## TIMP1 – Metalloproteinase inhibitor 1, Bos taurus

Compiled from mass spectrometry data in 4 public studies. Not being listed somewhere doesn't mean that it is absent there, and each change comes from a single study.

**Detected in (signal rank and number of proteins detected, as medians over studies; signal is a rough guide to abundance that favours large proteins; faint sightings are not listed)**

- vitreous humor | no. 160 of 1200 (1 study)
- corpus luteum | no. 390 of 1700 (1 study)
- anterior pituitary | no. 1400 of 3800 (1 study)

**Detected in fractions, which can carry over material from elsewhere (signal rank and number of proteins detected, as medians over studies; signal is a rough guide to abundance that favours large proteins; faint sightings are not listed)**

- articular cartilage, culture medium | no. 82 of 470 (1 study)

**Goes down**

- anterior pituitary gland of 21-week-old Angus heifer calves; high plane of nutrition vs moderate plane of nutrition: 1.5x (n=12)
- culture medium of knee articular cartilage explants from 1-2-week-old calves; TNFα/IL-6/sIL-6R cytokines vs untreated: 1.7x (n=3)
- corpus luteum of German Fleckvieh dairy cows; estrous cycle day 8-12 vs day 5-7: 2.6x (n=8)